# Rattus norvegicus L3MBTL histone methyl-lysine binding protein 3 (L3mbtl3)

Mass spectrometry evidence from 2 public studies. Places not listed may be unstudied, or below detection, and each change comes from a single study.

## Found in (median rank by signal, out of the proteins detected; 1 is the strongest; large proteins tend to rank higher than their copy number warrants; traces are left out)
- heart primordium — #4800 of 7200 (1 study)
- INS-1E cells — #6400 of 10000 (1 study)

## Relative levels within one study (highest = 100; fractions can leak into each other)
- fractions of INS-1E cells: nucleus 100, membranes 31, whole 18

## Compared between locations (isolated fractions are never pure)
- nucleus vs total lysate, in Rattus norvegicus INS-1E cells: 5.2-fold higher (n=3)